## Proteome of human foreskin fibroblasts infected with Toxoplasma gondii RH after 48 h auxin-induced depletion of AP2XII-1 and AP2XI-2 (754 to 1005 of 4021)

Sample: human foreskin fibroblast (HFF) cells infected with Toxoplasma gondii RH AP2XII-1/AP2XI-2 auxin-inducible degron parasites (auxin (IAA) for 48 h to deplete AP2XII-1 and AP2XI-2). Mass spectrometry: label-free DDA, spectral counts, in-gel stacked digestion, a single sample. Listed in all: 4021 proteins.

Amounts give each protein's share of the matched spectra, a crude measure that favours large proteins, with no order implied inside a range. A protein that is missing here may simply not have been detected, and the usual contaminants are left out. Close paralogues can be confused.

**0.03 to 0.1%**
{"gene": "ACAT1", "name": "Acetyl-CoA acetyltransferase, mitochondrial", "organism": "Homo sapiens"}
{"gene": "AMA1", "name": "Apical membrane antigen 1", "organism": "Toxoplasma gondii"}
{"gene": "ANXA11", "name": "Annexin A11", "organism": "Homo sapiens"}
{"gene": "AP2A2", "name": "AP-2 complex subunit alpha-2", "organism": "Homo sapiens"}
{"gene": "ARF1", "name": "ADP-ribosylation factor 1", "organism": "Homo sapiens"}
{"gene": "ARPC2", "name": "Actin-related protein 2/3 complex subunit 2", "organism": "Homo sapiens"}
{"gene": "ATIC", "name": "Bifunctional purine biosynthesis protein ATIC", "organism": "Homo sapiens"}
{"gene": "ATP5PO", "name": "ATP synthase peripheral stalk subunit OSCP, mitochondrial", "organism": "Homo sapiens"}
{"gene": "BN1205_001850", "name": "Microtubule-binding protein, putative", "organism": "Toxoplasma gondii"}
{"gene": "BN1205_006410", "name": "Mitotic checkpoint protein BUB3, putative", "organism": "Toxoplasma gondii"}
{"gene": "BN1205_006420", "name": "40S ribosomal protein S8", "organism": "Toxoplasma gondii"}
{"gene": "BN1205_009910", "name": "Vesicle-fusing ATPase", "organism": "Toxoplasma gondii"}
{"gene": "BN1205_013140", "name": "RNA binding protein, putative", "organism": "Toxoplasma gondii"}
{"gene": "BN1205_013280", "name": "Eukaryotic translation initiation factor 3 subunit G", "organism": "Toxoplasma gondii"}
{"gene": "BN1205_013920", "name": "Thioredoxin", "organism": "Toxoplasma gondii"}
{"gene": "BN1205_014210", "name": "Translocation protein SEC62", "organism": "Toxoplasma gondii"}
{"gene": "BN1205_023300", "name": "protein-serine/threonine phosphatase", "organism": "Toxoplasma gondii"}
{"gene": "BN1205_030830", "name": "Putative small GTP-binding protein sar1", "organism": "Toxoplasma gondii"}
{"gene": "BN1205_034310", "name": "Regulator of chromosome condensation RCC1", "organism": "Toxoplasma gondii"}
{"gene": "BN1205_039320", "name": "NADH:ubiquinone reductase (non-electrogenic)", "organism": "Toxoplasma gondii"}
{"gene": "BN1205_040570", "name": "Nrap protein", "organism": "Toxoplasma gondii"}
{"gene": "BN1205_043910", "name": "fructose-bisphosphatase", "organism": "Toxoplasma gondii"}
{"gene": "BN1205_044050", "name": "40S ribosomal protein S12", "organism": "Toxoplasma gondii"}
{"gene": "BN1205_050230", "name": "TPR domain-containing protein", "organism": "Toxoplasma gondii"}
{"gene": "BN1205_052310", "name": "RNA helicase", "organism": "Toxoplasma gondii"}
{"gene": "BN1205_058290", "name": "MIF4G domain-containing protein", "organism": "Toxoplasma gondii"}
{"gene": "BN1205_058780", "name": "Hyaluronan/mRNA-binding family protein", "organism": "Toxoplasma gondii"}
{"gene": "BN1205_060790", "name": "RNA recognition motif-containing protein", "organism": "Toxoplasma gondii"}
{"gene": "BN1205_069910", "name": "SRS57", "organism": "Toxoplasma gondii"}
{"gene": "BN1205_071125", "name": "RNA cytidine acetyltransferase", "organism": "Toxoplasma gondii"}
{"gene": "BN1205_072060", "name": "60S ribosomal protein L18a", "organism": "Toxoplasma gondii"}
{"gene": "BN1205_074110", "name": "60S acidic ribosomal protein P1, putative", "organism": "Toxoplasma gondii"}
{"gene": "BN1205_081830", "name": "Signal recognition particle receptor subunit beta", "organism": "Toxoplasma gondii"}
{"gene": "BN1205_082510", "name": "Ubiquinol-cytochrome c reductase", "organism": "Toxoplasma gondii"}
{"gene": "BN1205_084050", "name": "DNA mismatch repair protein", "organism": "Toxoplasma gondii"}
{"gene": "BN1205_084770", "name": "Aspartate carbamoyltransferase", "organism": "Toxoplasma gondii"}
{"gene": "BN1205_085260", "name": "60s ribosomal protein L13a, putative", "organism": "Toxoplasma gondii"}
{"gene": "BN1205_086940", "name": "Transporter", "organism": "Toxoplasma gondii"}
{"gene": "BN1205_088430", "name": "Transmembrane protein", "organism": "Toxoplasma gondii"}
{"gene": "BN1205_091840", "name": "Dense granule protein GRA14", "organism": "Toxoplasma gondii"}
{"gene": "BN1205_092905", "name": "Ankyrin protein selectin", "organism": "Toxoplasma gondii"}
{"gene": "BN1205_097430", "name": "Leucine rich repeat protein", "organism": "Toxoplasma gondii"}
{"gene": "BN1205_098490", "name": "Putative nucleoporin FG repeat region protein", "organism": "Toxoplasma gondii"}
{"gene": "BN1205_103330", "name": "Uncharacterized protein", "organism": "Toxoplasma gondii"}
{"gene": "DDX39B", "name": "Spliceosome RNA helicase DDX39B", "organism": "Homo sapiens"}
{"gene": "DHX15", "name": "ATP-dependent RNA helicase DHX15", "organism": "Homo sapiens"}
{"gene": "EIF3B", "name": "Eukaryotic translation initiation factor 3 subunit B", "organism": "Homo sapiens"}
{"gene": "ERO1A", "name": "ERO1-like protein alpha", "organism": "Homo sapiens"}
{"gene": "EZR", "name": "Ezrin", "organism": "Homo sapiens"}
{"gene": "FN1", "name": "Fibronectin", "organism": "Homo sapiens"}
{"gene": "GNAI2", "name": "Guanine nucleotide-binding protein G(i) subunit alpha-2", "organism": "Homo sapiens"}
{"gene": "HADH", "name": "Hydroxyacyl-coenzyme A dehydrogenase, mitochondrial", "organism": "Homo sapiens"}
{"gene": "HNRNPH1", "name": "Heterogeneous nuclear ribonucleoprotein H", "organism": "Homo sapiens"}
{"gene": "HNRNPM", "name": "Heterogeneous nuclear ribonucleoprotein M", "organism": "Homo sapiens"}
{"gene": "HSD17B10", "name": "3-hydroxyacyl-CoA dehydrogenase type-2", "organism": "Homo sapiens"}
{"gene": "HSD17B12", "name": "Very-long-chain 3-oxoacyl-CoA reductase", "organism": "Homo sapiens"}
{"gene": "IARS2", "name": "Isoleucine--tRNA ligase, mitochondrial", "organism": "Homo sapiens"}
{"gene": "IDH2", "name": "Isocitrate dehydrogenase [NADP], mitochondrial", "organism": "Homo sapiens"}
{"gene": "ILF3", "name": "Interleukin enhancer-binding factor 3", "organism": "Homo sapiens"}
{"gene": "KIF5B", "name": "Kinesin-1 heavy chain", "organism": "Homo sapiens"}
{"gene": "LMAN2", "name": "Vesicular integral-membrane protein VIP36", "organism": "Homo sapiens"}
{"gene": "MTCH2", "name": "Mitochondrial carrier homolog 2", "organism": "Homo sapiens"}
{"gene": "MYL6", "name": "Myosin light polypeptide 6", "organism": "Homo sapiens"}
{"gene": "NCLN", "name": "BOS complex subunit NCLN", "organism": "Homo sapiens"}
{"gene": "NDUFS1", "name": "NADH-ubiquinone oxidoreductase 75 kDa subunit, mitochondrial", "organism": "Homo sapiens"}
{"gene": "PA2G4", "name": "Proliferation-associated protein 2G4", "organism": "Homo sapiens"}
{"gene": "PFKL", "name": "ATP-dependent 6-phosphofructokinase, liver type", "organism": "Homo sapiens"}
{"gene": "PGM1", "name": "Phosphoglucomutase-1", "organism": "Homo sapiens"}
{"gene": "PSMD7", "name": "26S proteasome non-ATPase regulatory subunit 7", "organism": "Homo sapiens"}
{"gene": "PTGIS", "name": "Prostacyclin synthase", "organism": "Homo sapiens"}
{"gene": "PTK7", "name": "Inactive tyrosine-protein kinase 7", "organism": "Homo sapiens"}
{"gene": "RAB2A", "name": "Ras-related protein Rab-2A", "organism": "Homo sapiens"}
{"gene": "RHOA", "name": "Transforming protein RhoA", "organism": "Homo sapiens"}
{"gene": "RPL10A", "name": "Large ribosomal subunit protein uL1", "organism": "Homo sapiens"}
{"gene": "RPS15", "name": "Small ribosomal subunit protein uS19", "organism": "Homo sapiens"}
{"gene": "RPS3A", "name": "Small ribosomal subunit protein eS1", "organism": "Homo sapiens"}
{"gene": "SCARB2", "name": "Lysosome membrane protein 2", "organism": "Homo sapiens"}
{"gene": "SEPTIN2", "name": "Septin-2", "organism": "Homo sapiens"}
{"gene": "SEPTIN9", "name": "Septin-9", "organism": "Homo sapiens"}
{"gene": "SLC25A11", "name": "Mitochondrial 2-oxoglutarate/malate carrier protein", "organism": "Homo sapiens"}
{"gene": "TGVEG_206590", "name": "Calcium-dependent protein kinase 1", "organism": "Toxoplasma gondii"}
{"gene": "TGVEG_211690", "name": "AAA family protein", "organism": "Toxoplasma gondii"}
{"gene": "TGVEG_221870", "name": "Uncharacterized protein", "organism": "Toxoplasma gondii"}
{"gene": "TGVEG_244105", "name": "Nucleosome assembly protein (Nap) protein", "organism": "Toxoplasma gondii"}
{"gene": "TGVEG_263040", "name": "Ribosomal protein RPS16", "organism": "Toxoplasma gondii"}
{"gene": "TGVEG_264610", "name": "RNA recognition motif-containing protein", "organism": "Toxoplasma gondii"}
{"gene": "TGVEG_293180", "name": "glutamate dehydrogenase (NADP(+))", "organism": "Toxoplasma gondii"}
{"gene": "TGVEG_300100", "name": "Rhoptry neck protein RON2", "organism": "Toxoplasma gondii"}
{"gene": "TGVEG_306670", "name": "NADH-ubiquinone reductase complex 1 MLRQ subunit", "organism": "Toxoplasma gondii"}
{"gene": "TUBB6", "name": "Tubulin beta-6 chain", "organism": "Homo sapiens"}
{"gene": "VARS1", "name": "Valine--tRNA ligase", "organism": "Homo sapiens"}
{"gene": "YWHAZ", "name": "14-3-3 protein zeta/delta", "organism": "Homo sapiens"}

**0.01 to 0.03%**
{"symbol": "ACOT9", "protein_name": "Acyl-coenzyme A thioesterase 9, mitochondrial", "organism": "Homo sapiens"}
{"symbol": "ACTR2", "protein_name": "Actin-related protein 2", "organism": "Homo sapiens"}
{"symbol": "ARCN1", "protein_name": "Coatomer subunit delta", "organism": "Homo sapiens"}
{"symbol": "ATAD3A", "protein_name": "ATPase family AAA domain-containing protein 3A", "organism": "Homo sapiens"}
{"symbol": "BN1205_002250", "protein_name": "Proteasome subunit alpha type", "organism": "Toxoplasma gondii"}
{"symbol": "BN1205_003160", "protein_name": "Actin, putative", "organism": "Toxoplasma gondii"}
{"symbol": "BN1205_003330", "protein_name": "Putative ubiquitin", "organism": "Toxoplasma gondii"}
{"symbol": "BN1205_005450", "protein_name": "Cytochrome C1, putative", "organism": "Toxoplasma gondii"}
{"symbol": "BN1205_006195", "protein_name": "Ribosomal protein L21, putative", "organism": "Toxoplasma gondii"}
{"symbol": "BN1205_009585", "protein_name": "MSP (Major sperm protein) domain-containing protein", "organism": "Toxoplasma gondii"}
{"symbol": "BN1205_010090", "protein_name": "ATP-binding cassette sub-family F member 1", "organism": "Toxoplasma gondii"}
{"symbol": "BN1205_010650", "protein_name": "Kelch motif domain-containing protein", "organism": "Toxoplasma gondii"}
{"symbol": "BN1205_010950", "protein_name": "Splicing factor U2AF family SnRNP auxilary factor large subunit, RRM domain-containing protein", "organism": "Toxoplasma gondii"}
{"symbol": "BN1205_011117", "protein_name": "Major facilitator superfamily domain-containing protein", "organism": "Toxoplasma gondii"}
{"symbol": "BN1205_013510", "protein_name": "Putative ubiquitin specific protease 39 isoform 2", "organism": "Toxoplasma gondii"}
{"symbol": "BN1205_014440", "protein_name": "Putative transmembrane protein", "organism": "Toxoplasma gondii"}
{"symbol": "BN1205_016350", "protein_name": "26S proteasome regulatory subunit, putative", "organism": "Toxoplasma gondii"}
{"symbol": "BN1205_017665", "protein_name": "40S ribosomal protein S13, putative", "organism": "Toxoplasma gondii"}
{"symbol": "BN1205_018210", "protein_name": "Transcription factor/nuclear export subunit 2", "organism": "Toxoplasma gondii"}
{"symbol": "BN1205_019260", "protein_name": "Inhibitor-1 of protein phosphatase type 2A", "organism": "Toxoplasma gondii"}
{"symbol": "BN1205_019750", "protein_name": "Pyruvate dehydrogenase E1 beta subunit,putative", "organism": "Toxoplasma gondii"}
{"symbol": "BN1205_024640", "protein_name": "Uncharacterized protein", "organism": "Toxoplasma gondii"}
{"symbol": "BN1205_025830", "protein_name": "Ribosomal protein RPS23", "organism": "Toxoplasma gondii"}
{"symbol": "BN1205_030670", "protein_name": "Uncharacterized protein", "organism": "Toxoplasma gondii"}
{"symbol": "BN1205_031130", "protein_name": "RAP domain-containing protein", "organism": "Toxoplasma gondii"}
{"symbol": "BN1205_033790", "protein_name": "Lysophospholipase, putative", "organism": "Toxoplasma gondii"}
{"symbol": "BN1205_035880", "protein_name": "Ribosomal protein RPL23A", "organism": "Toxoplasma gondii"}
{"symbol": "BN1205_036750", "protein_name": "Ribonucleoside-diphosphate reductase small subunit", "organism": "Toxoplasma gondii"}
{"symbol": "BN1205_038970", "protein_name": "Uncharacterized protein", "organism": "Toxoplasma gondii"}
{"symbol": "BN1205_039260", "protein_name": "KH domain-containing protein", "organism": "Toxoplasma gondii"}
{"symbol": "BN1205_039280", "protein_name": "ABC transporter transmembrane region domain-containing protein", "organism": "Toxoplasma gondii"}
{"symbol": "BN1205_039850", "protein_name": "Nicotinate phosphoribosyltransferase", "organism": "Toxoplasma gondii"}
{"symbol": "BN1205_040520", "protein_name": "PCI domain-containing protein", "organism": "Toxoplasma gondii"}
{"symbol": "BN1205_042990", "protein_name": "Peptidase M16 domain containing protein", "organism": "Toxoplasma gondii"}
{"symbol": "BN1205_044750", "protein_name": "DnaJ domain-containing protein", "organism": "Toxoplasma gondii"}
{"symbol": "BN1205_044900", "protein_name": "Putative transmembrane protein", "organism": "Toxoplasma gondii"}
{"symbol": "BN1205_044930", "protein_name": "Putative transmembrane protein", "organism": "Toxoplasma gondii"}
{"symbol": "BN1205_044975", "protein_name": "Eukaryotic translation initiation factor 2A", "organism": "Toxoplasma gondii"}
{"symbol": "BN1205_046720", "protein_name": "AFG3 ATPase family protein", "organism": "Toxoplasma gondii"}
{"symbol": "BN1205_049070", "protein_name": "Uncharacterized protein", "organism": "Toxoplasma gondii"}
{"symbol": "BN1205_053110", "protein_name": "Putative transmembrane protein", "organism": "Toxoplasma gondii"}
{"symbol": "BN1205_057070", "protein_name": "Immune mapped protein 2 N-terminal domain-containing protein", "organism": "Toxoplasma gondii"}
{"symbol": "BN1205_058030", "protein_name": "Phospholipase/carboxylesterase", "organism": "Toxoplasma gondii"}
{"symbol": "BN1205_060250", "protein_name": "SNF2 family N-terminal domain containing protein", "organism": "Toxoplasma gondii"}
{"symbol": "BN1205_062760", "protein_name": "DNA topoisomerase I", "organism": "Toxoplasma gondii"}
{"symbol": "BN1205_063610", "protein_name": "Putative transmembrane protein", "organism": "Toxoplasma gondii"}
{"symbol": "BN1205_065930", "protein_name": "40S ribosomal protein S18, putative", "organism": "Toxoplasma gondii"}
{"symbol": "BN1205_066990", "protein_name": "AGC kinase", "organism": "Toxoplasma gondii"}
{"symbol": "BN1205_069990", "protein_name": "DNA replication licensing factor MCM6", "organism": "Toxoplasma gondii"}
{"symbol": "BN1205_071060", "protein_name": "phosphoserine transaminase", "organism": "Toxoplasma gondii"}
{"symbol": "BN1205_071080", "protein_name": "Alpha-soluble NSF attachment protein, putative", "organism": "Toxoplasma gondii"}
{"symbol": "BN1205_074070", "protein_name": "Noc2p family protein", "organism": "Toxoplasma gondii"}
{"symbol": "BN1205_074980", "protein_name": "Cell division protein, putative", "organism": "Toxoplasma gondii"}
{"symbol": "BN1205_079880", "protein_name": "Signal recognition particle protein, putative", "organism": "Toxoplasma gondii"}
{"symbol": "BN1205_080090", "protein_name": "Proteasome subunit beta", "organism": "Toxoplasma gondii"}
{"symbol": "BN1205_081430", "protein_name": "E3 ubiquitin-protein ligase listerin", "organism": "Toxoplasma gondii"}
{"symbol": "BN1205_081990", "protein_name": "PUL domain-containing protein", "organism": "Toxoplasma gondii"}
{"symbol": "BN1205_082440", "protein_name": "Endonuclease IV APN", "organism": "Toxoplasma gondii"}
{"symbol": "BN1205_084120", "protein_name": "Putative vacuolar proton translocating ATPase subunit", "organism": "Toxoplasma gondii"}
{"symbol": "BN1205_084140", "protein_name": "Serine protease", "organism": "Toxoplasma gondii"}
{"symbol": "BN1205_090480", "protein_name": "Putative transporter", "organism": "Toxoplasma gondii"}
{"symbol": "BN1205_090660", "protein_name": "Casein kinase I", "organism": "Toxoplasma gondii"}
{"symbol": "BN1205_092570", "protein_name": "Fatty acyl-CoA desaturase, putative", "organism": "Toxoplasma gondii"}
{"symbol": "BN1205_095900", "protein_name": "Uncharacterized protein", "organism": "Toxoplasma gondii"}
{"symbol": "BN1205_100150", "protein_name": "WD domain, G-beta repeat-containing protein", "organism": "Toxoplasma gondii"}
{"symbol": "BN1205_100750", "protein_name": "V-type proton ATPase subunit C", "organism": "Toxoplasma gondii"}
{"symbol": "BN1205_103680", "protein_name": "Prohibitin", "organism": "Toxoplasma gondii"}
{"symbol": "BN1205_104680", "protein_name": "DNA-directed RNA polymerase subunit", "organism": "Toxoplasma gondii"}
{"symbol": "BN1205_105210", "protein_name": "60S ribosomal protein L17, putative", "organism": "Toxoplasma gondii"}
{"symbol": "BN1205_107970", "protein_name": "Transmembrane protein", "organism": "Toxoplasma gondii"}
{"symbol": "BN1205_108820", "protein_name": "Ribosomal protein L32, putative", "organism": "Toxoplasma gondii"}
{"symbol": "BN1205_109190", "protein_name": "Microneme protein MIC12", "organism": "Toxoplasma gondii"}
{"symbol": "CAPN1", "protein_name": "Calpain-1 catalytic subunit", "organism": "Homo sapiens"}
{"symbol": "CAPNS1", "protein_name": "Calpain small subunit 1", "organism": "Homo sapiens"}
{"symbol": "CCDC47", "protein_name": "PAT complex subunit CCDC47", "organism": "Homo sapiens"}
{"symbol": "CLIC1", "protein_name": "Chloride intracellular channel protein 1", "organism": "Homo sapiens"}
{"symbol": "CNTNAP1", "protein_name": "Contactin-associated protein 1", "organism": "Homo sapiens"}
{"symbol": "CORO1C", "protein_name": "Coronin-1C", "organism": "Homo sapiens"}
{"symbol": "CYFIP1", "protein_name": "Cytoplasmic FMR1-interacting protein 1", "organism": "Homo sapiens"}
{"symbol": "DDX3Y", "protein_name": "ATP-dependent RNA helicase DDX3Y", "organism": "Homo sapiens"}
{"symbol": "DNM2", "protein_name": "Dynamin-2", "organism": "Homo sapiens"}
{"symbol": "ECE1", "protein_name": "Endothelin-converting enzyme 1", "organism": "Homo sapiens"}
{"symbol": "EGFR", "protein_name": "Epidermal growth factor receptor", "organism": "Homo sapiens"}
{"symbol": "EIF3E", "protein_name": "Eukaryotic translation initiation factor 3 subunit E", "organism": "Homo sapiens"}
{"symbol": "EIF3L", "protein_name": "Eukaryotic translation initiation factor 3 subunit L", "organism": "Homo sapiens"}
{"symbol": "EIF4G2", "protein_name": "Eukaryotic translation initiation factor 4 gamma 2", "organism": "Homo sapiens"}
{"symbol": "EIF5A", "protein_name": "Eukaryotic translation initiation factor 5A-1", "organism": "Homo sapiens"}
{"symbol": "EPHX1", "protein_name": "Epoxide hydrolase 1", "organism": "Homo sapiens"}
{"symbol": "ERLIN2", "protein_name": "Erlin-2", "organism": "Homo sapiens"}
{"symbol": "ERP29", "protein_name": "Endoplasmic reticulum resident protein 29", "organism": "Homo sapiens"}
{"symbol": "FLOT1", "protein_name": "Flotillin-1", "organism": "Homo sapiens"}
{"symbol": "GART", "protein_name": "Trifunctional purine biosynthetic protein adenosine-3", "organism": "Homo sapiens"}
{"symbol": "GNAS", "protein_name": "Guanine nucleotide-binding protein G(s) subunit alpha isoforms short", "organism": "Homo sapiens"}
{"symbol": "H6PD", "protein_name": "GDH/6PGL endoplasmic bifunctional protein", "organism": "Homo sapiens"}
{"symbol": "HM13", "protein_name": "Signal peptide peptidase", "organism": "Homo sapiens"}
{"symbol": "HNRNPD", "protein_name": "Heterogeneous nuclear ribonucleoprotein D0", "organism": "Homo sapiens"}
{"symbol": "HSPH1", "protein_name": "Heat shock protein 105 kDa", "organism": "Homo sapiens"}
{"symbol": "HUWE1", "protein_name": "E3 ubiquitin-protein ligase HUWE1", "organism": "Homo sapiens"}
{"symbol": "IKBIP", "protein_name": "Inhibitor of nuclear factor kappa-B kinase-interacting protein", "organism": "Homo sapiens"}
{"symbol": "ILF2", "protein_name": "Interleukin enhancer-binding factor 2", "organism": "Homo sapiens"}
{"symbol": "ITGA2", "protein_name": "Integrin alpha-2", "organism": "Homo sapiens"}
{"symbol": "KPNA2", "protein_name": "Importin subunit alpha-1", "organism": "Homo sapiens"}
{"symbol": "MAN2A1", "protein_name": "Alpha-mannosidase 2", "organism": "Homo sapiens"}
{"symbol": "MYO1B", "protein_name": "Unconventional myosin-Ib", "organism": "Homo sapiens"}
{"symbol": "NDUFA9", "protein_name": "NADH dehydrogenase [ubiquinone] 1 alpha subcomplex subunit 9, mitochondrial", "organism": "Homo sapiens"}
{"symbol": "NDUFS2", "protein_name": "NADH dehydrogenase [ubiquinone] iron-sulfur protein 2, mitochondrial", "organism": "Homo sapiens"}
{"symbol": "NONO", "protein_name": "Non-POU domain-containing octamer-binding protein", "organism": "Homo sapiens"}
{"symbol": "NPEPPS", "protein_name": "Puromycin-sensitive aminopeptidase", "organism": "Homo sapiens"}
{"symbol": "PALM2AKAP2", "protein_name": "PALM2-AKAP2 fusion protein", "organism": "Homo sapiens"}
{"symbol": "PDGFRB", "protein_name": "Platelet-derived growth factor receptor beta", "organism": "Homo sapiens"}
{"symbol": "POR", "protein_name": "NADPH--cytochrome P450 reductase", "organism": "Homo sapiens"}
{"symbol": "PPA1", "protein_name": "Inorganic pyrophosphatase", "organism": "Homo sapiens"}
{"symbol": "PRDX1", "protein_name": "Peroxiredoxin-1", "organism": "Homo sapiens"}
{"symbol": "PRDX5", "protein_name": "Peroxiredoxin-5, mitochondrial", "organism": "Homo sapiens"}
{"symbol": "PRKCSH", "protein_name": "Glucosidase 2 subunit beta", "organism": "Homo sapiens"}
{"symbol": "PRMT1", "protein_name": "Protein arginine N-methyltransferase 1", "organism": "Homo sapiens"}
{"symbol": "PSMB1", "protein_name": "Proteasome subunit beta type-1", "organism": "Homo sapiens"}
{"symbol": "PSMC4", "protein_name": "26S proteasome regulatory subunit 6B", "organism": "Homo sapiens"}
{"symbol": "PSMD11", "protein_name": "26S proteasome non-ATPase regulatory subunit 11", "organism": "Homo sapiens"}
{"symbol": "QARS1", "protein_name": "Glutamine--tRNA ligase", "organism": "Homo sapiens"}
{"symbol": "RAB14", "protein_name": "Ras-related protein Rab-14", "organism": "Homo sapiens"}
{"symbol": "RCN1", "protein_name": "Reticulocalbin-1", "organism": "Homo sapiens"}
{"symbol": "RNH1", "protein_name": "Ribonuclease inhibitor", "organism": "Homo sapiens"}
{"symbol": "RPL6", "protein_name": "Large ribosomal subunit protein eL6", "organism": "Homo sapiens"}
{"symbol": "RPS10", "protein_name": "Small ribosomal subunit protein eS10", "organism": "Homo sapiens"}
{"symbol": "RPS12", "protein_name": "Small ribosomal subunit protein eS12", "organism": "Homo sapiens"}
{"symbol": "RPS16", "protein_name": "Small ribosomal subunit protein uS9", "organism": "Homo sapiens"}
{"symbol": "RPS2", "protein_name": "Small ribosomal subunit protein uS5", "organism": "Homo sapiens"}
{"symbol": "RPS3", "protein_name": "Small ribosomal subunit protein uS3", "organism": "Homo sapiens"}
{"symbol": "SEPTIN11", "protein_name": "Septin-11", "organism": "Homo sapiens"}
{"symbol": "SERPINB6", "protein_name": "Serpin B6", "organism": "Homo sapiens"}
{"symbol": "SLC25A24", "protein_name": "Mitochondrial adenyl nucleotide antiporter SLC25A24", "organism": "Homo sapiens"}
{"symbol": "SOD2", "protein_name": "Superoxide dismutase [Mn], mitochondrial", "organism": "Homo sapiens"}
{"symbol": "SQOR", "protein_name": "Sulfide:quinone oxidoreductase, mitochondrial", "organism": "Homo sapiens"}
{"symbol": "SRPRB", "protein_name": "Signal recognition particle receptor subunit beta", "organism": "Homo sapiens"}
{"symbol": "SSB", "protein_name": "Lupus La protein", "organism": "Homo sapiens"}
{"symbol": "STOM", "protein_name": "Stomatin", "organism": "Homo sapiens"}
{"symbol": "STOML2", "protein_name": "Stomatin-like protein 2, mitochondrial", "organism": "Homo sapiens"}
{"symbol": "TGVEG_208560", "protein_name": "Carrier superfamily protein", "organism": "Toxoplasma gondii"}
{"symbol": "TGVEG_213670", "protein_name": "Inner membrane protein", "organism": "Toxoplasma gondii"}
{"symbol": "TGVEG_232400", "protein_name": "PAN domain-containing protein", "organism": "Toxoplasma gondii"}
{"symbol": "TGVEG_233000", "protein_name": "KOW motif domain-containing protein", "organism": "Toxoplasma gondii"}
{"symbol": "TGVEG_262920", "protein_name": "Trypsin domain-containing protein", "organism": "Toxoplasma gondii"}
{"symbol": "TGVEG_297810", "protein_name": "Uncharacterized protein", "organism": "Toxoplasma gondii"}
{"symbol": "TGVEG_308090", "protein_name": "Rhoptry protein ROP5", "organism": "Toxoplasma gondii"}
{"symbol": "TGVEG_314480", "protein_name": "Uncharacterized protein", "organism": "Toxoplasma gondii"}
{"symbol": "TGVEG_319560", "protein_name": "Microneme protein MIC3", "organism": "Toxoplasma gondii"}
{"symbol": "TGVEG_442290", "protein_name": "SAG-related sequence protein SRS48Q", "organism": "Toxoplasma gondii"}
{"symbol": "TM9SF2", "protein_name": "Transmembrane 9 superfamily member 2", "organism": "Homo sapiens"}
{"symbol": "TMED9", "protein_name": "Transmembrane emp24 domain-containing protein 9", "organism": "Homo sapiens"}
{"symbol": "TMPO", "protein_name": "Lamina-associated polypeptide 2, isoforms beta/gamma", "organism": "Homo sapiens"}
{"symbol": "TRIM28", "protein_name": "Transcription intermediary factor 1-beta", "organism": "Homo sapiens"}
{"symbol": "TUBB4B", "protein_name": "Tubulin beta-4B chain", "organism": "Homo sapiens"}
{"symbol": "TWF2", "protein_name": "Twinfilin-2", "organism": "Homo sapiens"}
{"symbol": "TXNDC5", "protein_name": "Thioredoxin domain-containing protein 5", "organism": "Homo sapiens"}
{"symbol": "TXNRD1", "protein_name": "Thioredoxin reductase 1, cytoplasmic", "organism": "Homo sapiens"}
{"symbol": "UGP2", "protein_name": "UTP--glucose-1-phosphate uridylyltransferase", "organism": "Homo sapiens"}
{"symbol": "VAT1", "protein_name": "Synaptic vesicle membrane protein VAT-1 homolog", "organism": "Homo sapiens"}
{"symbol": "WARS1", "protein_name": "Tryptophan--tRNA ligase, cytoplasmic", "organism": "Homo sapiens"}
{"symbol": "YARS1", "protein_name": "Tyrosine--tRNA ligase, cytoplasmic", "organism": "Homo sapiens"}